**DNA-directed RNA polymerase II subunit rpb-9 (rpb-9) in Caenorhabditis elegans [Q965S0]**

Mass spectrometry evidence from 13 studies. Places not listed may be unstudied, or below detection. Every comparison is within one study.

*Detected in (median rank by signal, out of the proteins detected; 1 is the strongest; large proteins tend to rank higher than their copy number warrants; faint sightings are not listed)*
- embryo: no. 1200 of 1900 (1 study)
- whole organism: no. 2000 of 4800 (4 studies, 1200 to 2800)
- whole body: no. 2200 of 5100 (5 studies, 1300 to 3200)
- gonad: no. 1600 of 2500 (1 study)
- whole animal: no. 2400 of 4300 (1 study)
- L4 larva: no. 3200 of 6000 (1 study)

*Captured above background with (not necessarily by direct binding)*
- RPB-9::OLLAS pull-down vs wild-type N2 control pull-down, in anti-OLLAS pull-downs from young adult Caenorhabditis elegans: quantified only in RPB-9 IP (n=4, technical repeats)

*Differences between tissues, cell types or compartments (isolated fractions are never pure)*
- gonad vs intestine, tissue pooled from five worms, in Caenorhabditis elegans: 7.2-fold higher (n=4)